Title: GlcCer 18:1;O2/22:1

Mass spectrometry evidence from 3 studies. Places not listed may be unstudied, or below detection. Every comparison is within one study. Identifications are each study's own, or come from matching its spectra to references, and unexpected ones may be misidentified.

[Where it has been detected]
  HAP1 cells (Homo sapiens)	1 study
  HEK293 cells (Homo sapiens)	1 study
  iPSC-derived microglia (Homo sapiens)	1 study

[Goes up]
  pansteatitis vs healthy, in males, in adipose tissue of wild-caught male Mozambique tilapia from Loskop Dam: 29x (n=9)
  GBA1 knockout vs wild type, in human HEK293 cells: 2.8x (n=15)
  GBA1 E326K variant vs wild type, in human iPSC-derived microglia-like cells (iMG): 2.1x (n=3)

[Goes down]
  ATP13A2 knockout vs wild type, both untreated, in human HAP1 cells: 2.1x (n=4)